**PROC – Vitamin K-dependent protein C in Macaca mulatta**

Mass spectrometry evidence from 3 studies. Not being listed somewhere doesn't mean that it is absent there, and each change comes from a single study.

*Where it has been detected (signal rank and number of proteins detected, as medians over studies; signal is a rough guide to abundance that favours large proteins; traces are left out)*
- cerebrospinal fluid	#420 of 750 (1 study)
- femoral vein	#1600 of 3300 (1 study)
- aortic arch	#2800 of 4800 (1 study)
- uterus	#2900 of 4800 (1 study)
- liver	#3100 of 4900 (1 study)
- lung	#4000 of 6200 (1 study)
- spleen	#4200 of 6400 (1 study)

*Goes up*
- gestation day 110 vs day 85, in albumin-depleted amniotic fluid from pregnant rhesus macaques: 1.5x (n=7)
- gestation day 135 vs day 85, in albumin-depleted amniotic fluid from pregnant rhesus macaques: 1.7x (n=7)
- elderly (23-27 years) vs juvenile (3 years), in ovary of female rhesus macaques: 2.4x (n=4)